AP2A1 (AP-2 complex subunit alpha), Equus caballus

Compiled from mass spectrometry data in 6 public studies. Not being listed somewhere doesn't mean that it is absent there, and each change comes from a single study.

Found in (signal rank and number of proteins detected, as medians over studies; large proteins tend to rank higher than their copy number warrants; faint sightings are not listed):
- myofibroblasts  #370 of 3200 (1 study)
- synovial fluid  #240 of 670 (1 study)
- deep digital flexor tendon  #900 of 3900 (1 study)
- articular cartilage  #790 of 3000 (1 study)
- common digital extensor tendon  #940 of 3800 (1 study)
- superficial digital flexor tendon  #1000 of 4600 (1 study)
- right atrium  #1300 of 4800 (1 study)
- right ventricle  #1500 of 4600 (1 study)
- left ventricle  #1600 of 4500 (1 study)
- left atrium  #1500 of 3500 (2 studies, 1400 to 1500)